Pantetheinase (VNN3), Sus scrofa

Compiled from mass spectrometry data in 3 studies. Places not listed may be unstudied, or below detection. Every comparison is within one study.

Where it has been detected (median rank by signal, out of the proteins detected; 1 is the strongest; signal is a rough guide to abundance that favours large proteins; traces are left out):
- blood serum — rank 160 of 320 (1 study)
- lung — rank 3100 of 6100 (1 study)

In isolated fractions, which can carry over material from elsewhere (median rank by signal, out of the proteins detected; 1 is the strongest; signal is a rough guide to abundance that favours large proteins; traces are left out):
- blood plasma, depleted of abundant proteins — rank 140 of 1100 (1 study)

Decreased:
- blood plasma of female Yorkshire pigs depleted of abundant proteins, 36 h into the experiment | abdominal sepsis with early APRV vs sham laparotomy | 1.8× (n=4)